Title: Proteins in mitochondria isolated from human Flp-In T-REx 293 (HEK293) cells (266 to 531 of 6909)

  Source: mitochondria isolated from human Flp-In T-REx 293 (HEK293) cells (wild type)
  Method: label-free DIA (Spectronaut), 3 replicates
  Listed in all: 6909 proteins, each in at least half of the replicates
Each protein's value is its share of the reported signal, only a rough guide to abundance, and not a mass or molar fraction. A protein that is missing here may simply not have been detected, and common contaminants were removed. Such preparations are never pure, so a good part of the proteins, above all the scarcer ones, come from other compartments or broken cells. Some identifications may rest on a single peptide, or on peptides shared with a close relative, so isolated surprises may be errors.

TXNDC12 (Thioredoxin domain-containing protein 12): 0.069%; SLC16A1 (Monocarboxylate transporter 1): 0.069%; HADH (Hydroxyacyl-coenzyme A dehydrogenase, mitochondrial): 0.068%; MRPS23 (Small ribosomal subunit protein mS23): 0.068%; CADM1 (Cell adhesion molecule 1): 0.068%; RAN (GTP-binding nuclear protein Ran): 0.068%; RPL23 (Large ribosomal subunit protein uL14): 0.068%; RPS20 (Small ribosomal subunit protein uS10): 0.068%; MARCKS (Myristoylated alanine-rich C-kinase substrate): 0.068%; NDUFA5 (NADH dehydrogenase [ubiquinone] 1 alpha subcomplex subunit 5): 0.067%; MSN (Moesin): 0.067%; TPM3 (Tropomyosin alpha-3 chain): 0.067%; CCT3 (T-complex protein 1 subunit gamma): 0.067%.
SERPINH1 (Serpin H1): 0.067%; HADHB (Trifunctional enzyme subunit beta, mitochondrial): 0.066%; RPL7 (Large ribosomal subunit protein uL30): 0.066%; MYL6B (Myosin light chain 6B): 0.066%; CCT8 (T-complex protein 1 subunit theta): 0.066%; YWHAB (14-3-3 protein beta/alpha): 0.066%; TUBB3 (Tubulin beta-3 chain): 0.066%; ATP5F1E/ATP5F1EP2 (ATP synthase F(1) complex subunit epsilon, mitochondrial): 0.066%; RPL22 (Large ribosomal subunit protein eL22): 0.065%; RPL8 (Large ribosomal subunit protein uL2): 0.064%; RPL17 (Large ribosomal subunit protein uL22): 0.064%; TMED10 (Transmembrane emp24 domain-containing protein 10): 0.064%; ERP44 (Endoplasmic reticulum resident protein 44): 0.064%.
SYPL1 (Synaptophysin-like protein 1): 0.064%; NCL (Nucleolin): 0.064%; SYNCRIP (Heterogeneous nuclear ribonucleoprotein Q): 0.064%; MT-CO1 (Cytochrome c oxidase subunit 1): 0.064%; NDUFB11 (NADH dehydrogenase [ubiquinone] 1 beta subcomplex subunit 11, mitochondrial): 0.064%; RPL7A (Large ribosomal subunit protein eL8): 0.063%; NDUFAF3 (NADH dehydrogenase [ubiquinone] 1 alpha subcomplex assembly factor 3): 0.063%; TOMM40 (Mitochondrial import receptor subunit TOM40 homolog): 0.063%; HSP90AA1 (Heat shock protein HSP 90-alpha): 0.063%; PCBP1 (Poly(rC)-binding protein 1): 0.063%; NDUFS2 (NADH dehydrogenase [ubiquinone] iron-sulfur protein 2, mitochondrial): 0.063%; EEF1B2 (Elongation factor 1-beta): 0.062%; EIF5A (Eukaryotic translation initiation factor 5A-1): 0.062%.
PGRMC2 (Membrane-associated progesterone receptor component 2): 0.062%; RPL19 (Large ribosomal subunit protein eL19): 0.062%; DARS2 (Aspartate--tRNA ligase, mitochondrial): 0.062%; ACO2 (Aconitate hydratase, mitochondrial): 0.061%; MRPL54 (Large ribosomal subunit protein mL54): 0.061%; ECHS1 (Enoyl-CoA hydratase, mitochondrial): 0.061%; LDHA (L-lactate dehydrogenase A chain): 0.061%; RPL29 (Large ribosomal subunit protein eL29): 0.061%; CD47 (Leukocyte surface antigen CD47): 0.061%; SEC22B (Vesicle-trafficking protein SEC22b): 0.06%; NDUFB8 (NADH dehydrogenase [ubiquinone] 1 beta subcomplex subunit 8, mitochondrial): 0.06%; SOD1 (Superoxide dismutase [Cu-Zn]): 0.06%; HYOU1 (Hypoxia up-regulated protein 1): 0.06%.
EEF1G (Elongation factor 1-gamma): 0.059%; LDHB (L-lactate dehydrogenase B chain): 0.059%; SCAMP3 (Secretory carrier-associated membrane protein 3): 0.059%; RPL13 (Large ribosomal subunit protein eL13): 0.059%; MRPS6 (Small ribosomal subunit protein bS6m): 0.059%; RAB35 (Ras-related protein Rab-35): 0.059%; CLTA (Clathrin light chain A): 0.058%; MRPL58 (Large ribosomal subunit protein mL62): 0.058%; RPS12 (Small ribosomal subunit protein eS12): 0.058%; LGALS3BP (Galectin-3-binding protein): 0.058%; EMD (Emerin): 0.058%; TMPO (Lamina-associated polypeptide 2, isoforms beta/gamma): 0.058%; GRSF1 (G-rich sequence factor 1): 0.058%.
NDUFB4 (NADH dehydrogenase [ubiquinone] 1 beta subcomplex subunit 4): 0.058%; DNASE2 (Deoxyribonuclease-2-alpha): 0.058%; EPB41L2 (Band 4.1-like protein 2): 0.058%; AGK (Acylglycerol kinase, mitochondrial): 0.058%; EIF4H (Eukaryotic translation initiation factor 4H): 0.057%; GLS (Glutaminase kidney isoform, mitochondrial): 0.057%; YBX3 (Y-box-binding protein 3): 0.057%; LONP1 (Lon protease homolog, mitochondrial): 0.057%; LYRM7 (Complex III assembly factor LYRM7): 0.057%; HEXB (Beta-hexosaminidase subunit beta): 0.057%; RPLP1 (Large ribosomal subunit protein P1): 0.057%; TSPAN3 (Tetraspanin-3): 0.056%; IMMT (MICOS complex subunit MIC60): 0.056%.
LMAN1 (Protein ERGIC-53): 0.056%; RPS8 (Small ribosomal subunit protein eS8): 0.056%; ATAD1 (Outer mitochondrial transmembrane helix translocase): 0.056%; RPS21 (Small ribosomal subunit protein eS21): 0.056%; SSR4 (Translocon-associated protein subunit delta): 0.056%; TIMM10 (Mitochondrial import inner membrane translocase subunit Tim10): 0.056%; PRAF2 (PRA1 family protein 2): 0.056%; ECI1 (Enoyl-CoA delta isomerase 1, mitochondrial): 0.056%; GNAI3 (Guanine nucleotide-binding protein G(i) subunit alpha-3): 0.056%; HNRNPAB (Heterogeneous nuclear ribonucleoprotein A/B): 0.056%; RPN2 (Dolichyl-diphosphooligosaccharide--protein glycosyltransferase subunit 2): 0.056%; NDUFV2 (NADH dehydrogenase [ubiquinone] flavoprotein 2, mitochondrial): 0.056%; MYH10 (Myosin-10): 0.056%.
ANXA11 (Annexin A11): 0.055%; RPS5 (Small ribosomal subunit protein uS7): 0.055%; KRAS (GTPase KRas): 0.055%; NENF (Neudesin): 0.055%; ATP5PB (ATP synthase peripheral stalk subunit b, mitochondrial): 0.055%; SUCLG1 (Succinate--CoA ligase [ADP/GDP-forming] subunit alpha, mitochondrial): 0.055%; RPS4X (Small ribosomal subunit protein eS4, X isoform): 0.055%; TECR (Very-long-chain enoyl-CoA reductase): 0.054%; TP53 (Cellular tumor antigen p53): 0.054%; PAXIP1 (PAX-interacting protein 1): 0.054%; APOO (MICOS complex subunit MIC26): 0.054%; CCT4 (T-complex protein 1 subunit delta): 0.054%; ITGB1 (Integrin beta-1): 0.054%.
SNAP23 (Synaptosomal-associated protein 23): 0.053%; RPL26 (Large ribosomal subunit protein uL24): 0.053%; SCO2 (Protein SCO2 homolog, mitochondrial): 0.053%; RPL10A (Large ribosomal subunit protein uL1): 0.053%; TMEM167A (Protein kish-A): 0.053%; SMIM20 (Small integral membrane protein 20): 0.053%; ERH (Enhancer of rudimentary homolog): 0.053%; STX7 (Syntaxin-7): 0.052%; HMGA1 (High mobility group protein HMG-I/HMG-Y): 0.052%; TMED4 (Transmembrane emp24 domain-containing protein 4): 0.052%; UFM1 (Ubiquitin-fold modifier 1): 0.052%; VAPB (Vesicle-associated membrane protein-associated protein B/C): 0.052%; SRSF1 (Serine/arginine-rich splicing factor 1): 0.052%.
RPL24 (Large ribosomal subunit protein eL24): 0.052%; BRI3BP (BRI3-binding protein): 0.052%; ME2 (NAD-dependent malic enzyme, mitochondrial): 0.051%; NDUFS7 (NADH dehydrogenase [ubiquinone] iron-sulfur protein 7, mitochondrial): 0.051%; HADHA (Trifunctional enzyme subunit alpha, mitochondrial): 0.051%; NIPSNAP1 (Protein NipSnap homolog 1): 0.051%; ATP5IF1 (ATPase inhibitor, mitochondrial): 0.051%; MTDH (Protein LYRIC): 0.051%; RPS13 (Small ribosomal subunit protein uS15): 0.051%; GADD45GIP1 (Large ribosomal subunit protein mL64): 0.051%; ROMO1 (Reactive oxygen species modulator 1): 0.051%; CD63 (CD63 antigen): 0.05%; ALYREF (THO complex subunit 4): 0.05%.
MYH9 (Myosin-9): 0.05%; OCIAD1 (OCIA domain-containing protein 1): 0.05%; COA3 (Cytochrome c oxidase assembly factor 3 homolog, mitochondrial): 0.05%; HNRNPA3 (Heterogeneous nuclear ribonucleoprotein A3): 0.05%; RPS3 (Small ribosomal subunit protein uS3): 0.05%; NDUFS5 (NADH dehydrogenase [ubiquinone] iron-sulfur protein 5): 0.05%; NDUFA13 (NADH dehydrogenase [ubiquinone] 1 alpha subcomplex subunit 13): 0.05%; MANF (Mesencephalic astrocyte-derived neurotrophic factor): 0.05%; MRPL53 (Large ribosomal subunit protein mL53): 0.05%; CFL1 (Cofilin-1): 0.05%; PMPCA (Mitochondrial-processing peptidase subunit alpha): 0.05%; H3-7 (Histone H3-7): 0.049%; PLD3 (5'-3' exonuclease PLD3): 0.049%.
CCT6A (T-complex protein 1 subunit zeta): 0.049%; MRPL41 (Large ribosomal subunit protein mL41): 0.048%; FAM162A (Protein FAM162A): 0.048%; TCP1 (T-complex protein 1 subunit alpha): 0.048%; MRPS18B (Small ribosomal subunit protein mS40): 0.048%; VKORC1 (Vitamin K epoxide reductase complex subunit 1): 0.048%; CCT2 (T-complex protein 1 subunit beta): 0.048%; ECI2 (Enoyl-CoA delta isomerase 2): 0.048%; TMCO1 (Calcium load-activated calcium channel): 0.048%; MRPL50 (Large ribosomal subunit protein mL50): 0.048%; CCT5 (T-complex protein 1 subunit epsilon): 0.048%; FLOT2 (Flotillin-2): 0.048%; PYCR2 (Pyrroline-5-carboxylate reductase 2): 0.048%.
SND1 (Staphylococcal nuclease domain-containing protein 1): 0.047%; TAF15 (TATA-binding protein-associated factor 2N): 0.047%; EZR (Ezrin): 0.047%; SLC2A1 (Solute carrier family 2, facilitated glucose transporter member 1): 0.047%; CHCHD4 (Mitochondrial intermembrane space import and assembly protein 40): 0.047%; DLAT (Dihydrolipoyllysine-residue acetyltransferase component of pyruvate dehydrogenase complex, mitochondrial): 0.047%; CD59 (CD59 glycoprotein): 0.047%; NDUFB1 (NADH dehydrogenase [ubiquinone] 1 beta subcomplex subunit 1): 0.047%; RPL18A (Large ribosomal subunit protein eL20): 0.047%; SUCLA2 (Succinate--CoA ligase [ADP-forming] subunit beta, mitochondrial): 0.047%; NDUFB10 (NADH dehydrogenase [ubiquinone] 1 beta subcomplex subunit 10): 0.046%; FDFT1 (Squalene synthase): 0.046%; SLC25A11 (Mitochondrial 2-oxoglutarate/malate carrier protein): 0.046%.
MRPS28 (Small ribosomal subunit protein bS1m): 0.046%; SRPRB (Signal recognition particle receptor subunit beta): 0.046%; HSD17B4 (Peroxisomal multifunctional enzyme type 2): 0.046%; MRPS34 (Small ribosomal subunit protein mS34): 0.046%; FKBP8 (Peptidyl-prolyl cis-trans isomerase FKBP8): 0.046%; TRMT10C (tRNA methyltransferase 10 homolog C): 0.045%; FLNA (Filamin-A): 0.045%; NDUFA3 (NADH dehydrogenase [ubiquinone] 1 alpha subcomplex subunit 3): 0.045%; TMEM43 (Transmembrane protein 43): 0.045%; APMAP (Adipocyte plasma membrane-associated protein): 0.045%; SEC61G (Protein transport protein Sec61 subunit gamma): 0.045%; HNRNPU (Heterogeneous nuclear ribonucleoprotein U): 0.045%; UBXN4 (UBX domain-containing protein 4): 0.045%.
MRPL17 (Large ribosomal subunit protein bL17m): 0.045%; LBR (Delta(14)-sterol reductase LBR): 0.045%; SPCS1 (Signal peptidase complex subunit 1): 0.045%; UBE2I (SUMO-conjugating enzyme UBC9): 0.045%; NDUFA8 (NADH dehydrogenase [ubiquinone] 1 alpha subcomplex subunit 8): 0.044%; SCO1 (Protein SCO1 homolog, mitochondrial): 0.044%; RPL23A (Large ribosomal subunit protein uL23): 0.044%; MICOS13 (MICOS complex subunit MIC13): 0.044%; MRPL22 (Large ribosomal subunit protein uL22m): 0.044%; LETM1 (Mitochondrial proton/calcium exchanger protein): 0.043%; IARS2 (Isoleucine--tRNA ligase, mitochondrial): 0.043%; DHCR7 (7-dehydrocholesterol reductase): 0.043%; SPTAN1 (Spectrin alpha chain, non-erythrocytic 1): 0.043%.
MRPS11 (Small ribosomal subunit protein uS11m): 0.043%; RCN2 (Reticulocalbin-2): 0.043%; MRPL24 (Large ribosomal subunit protein uL24m): 0.043%; SLC25A13 (Electrogenic aspartate/glutamate antiporter SLC25A13, mitochondrial): 0.043%; MRPL23 (Large ribosomal subunit protein uL23m): 0.043%; RPSA (Small ribosomal subunit protein uS2): 0.043%; OXCT1 (Succinyl-CoA:3-ketoacid coenzyme A transferase 1, mitochondrial): 0.043%; RPL5 (Large ribosomal subunit protein uL18): 0.043%; PPP1CA (Serine/threonine-protein phosphatase PP1-alpha catalytic subunit): 0.042%; MRPS27 (Small ribosomal subunit protein mS27): 0.042%; RPS9 (Small ribosomal subunit protein uS4): 0.042%; NDUFAF4 (NADH dehydrogenase [ubiquinone] 1 alpha subcomplex assembly factor 4): 0.042%; CCT7 (T-complex protein 1 subunit eta): 0.042%.
PPIE (Peptidyl-prolyl cis-trans isomerase E): 0.042%; MAOA (Amine oxidase [flavin-containing] A): 0.042%; CFL2 (Cofilin-2): 0.042%; FKBP11 (Peptidyl-prolyl cis-trans isomerase FKBP11): 0.042%; RAB5A (Ras-related protein Rab-5A): 0.041%; RPL15 (Large ribosomal subunit protein eL15): 0.041%; DDX5 (Probable ATP-dependent RNA helicase DDX5): 0.041%; ALDH7A1 (Alpha-aminoadipic semialdehyde dehydrogenase): 0.041%; RPS2 (Small ribosomal subunit protein uS5): 0.041%; IDH2 (Isocitrate dehydrogenase [NADP], mitochondrial): 0.041%; AK4 (Adenylate kinase 4, mitochondrial): 0.041%; SRSF7 (Serine/arginine-rich splicing factor 7): 0.041%; RALA (Ras-related protein Ral-A): 0.041%.
TIMM17B (Mitochondrial import inner membrane translocase subunit Tim17-B): 0.041%; ARAP1 (Arf-GAP with Rho-GAP domain, ANK repeat and PH domain-containing protein 1): 0.041%; MTHFD1L (Monofunctional C1-tetrahydrofolate synthase, mitochondrial): 0.041%; PABPC1 (Polyadenylate-binding protein 1): 0.041%; BCAT2 (Branched-chain-amino-acid aminotransferase, mitochondrial): 0.041%; DIABLO (Diablo IAP-binding mitochondrial protein): 0.041%; SARS2 (Serine--tRNA ligase, mitochondrial): 0.04%; ALCAM (CD166 antigen): 0.04%; RAB10 (Ras-related protein Rab-10): 0.04%; HNRNPH3 (Heterogeneous nuclear ribonucleoprotein H3): 0.04%; DPM3 (Dolichol-phosphate mannosyltransferase subunit 3): 0.04%; YIPF6 (Protein YIPF6): 0.04%; RACK1 (Small ribosomal subunit protein RACK1): 0.04%.
MRPS17 (Small ribosomal subunit protein uS17m): 0.04%; GGH (Gamma-glutamyl hydrolase): 0.04%; FAM91A1 (Protein FAM91A1): 0.04%; DBN1 (Drebrin): 0.04%; CTSD (Cathepsin D): 0.04%; EPB41L3 (Band 4.1-like protein 3): 0.04%; RPS23 (Small ribosomal subunit protein uS12): 0.039%; CNP (2',3'-cyclic-nucleotide 3'-phosphodiesterase): 0.039%; HMGB2 (High mobility group protein B2): 0.039%; LMNB1 (Lamin-B1): 0.039%; MRPL38 (Large ribosomal subunit protein mL38): 0.039%; COMT (Catechol O-methyltransferase): 0.039%; DNAJA3 (DnaJ homolog subfamily A member 3, mitochondrial): 0.039%.
ACOT13 (Acyl-coenzyme A thioesterase 13): 0.039%; RPL38 (Large ribosomal subunit protein eL38): 0.039%; NDUFB3 (NADH dehydrogenase [ubiquinone] 1 beta subcomplex subunit 3): 0.039%; FAM3C (Protein FAM3C): 0.039%; YWHAG (14-3-3 protein gamma): 0.039%; COA4 (Cytochrome c oxidase assembly factor 4 homolog, mitochondrial): 0.039%; FH (Fumarate hydratase, mitochondrial): 0.039%; JPT2 (Jupiter microtubule associated homolog 2): 0.038%; EEF1D (Elongation factor 1-delta): 0.038%; CPOX (Oxygen-dependent coproporphyrinogen-III oxidase, mitochondrial): 0.038%; ATP5MJ (ATP synthase F(0) complex subunit j, mitochondrial): 0.038%; RECQL5 (ATP-dependent DNA helicase Q5): 0.038%; ACOT1 (Acyl-coenzyme A thioesterase 1): 0.038%.
MIX23 (Protein MIX23): 0.038%; MRPL49 (Large ribosomal subunit protein mL49): 0.038%; PA2G4 (Proliferation-associated protein 2G4): 0.038%; CMC2 (COX assembly mitochondrial protein 2 homolog): 0.038%; RPS26 (Small ribosomal subunit protein eS26): 0.038%; DPM1 (Dolichol-phosphate mannosyltransferase subunit 1): 0.038%.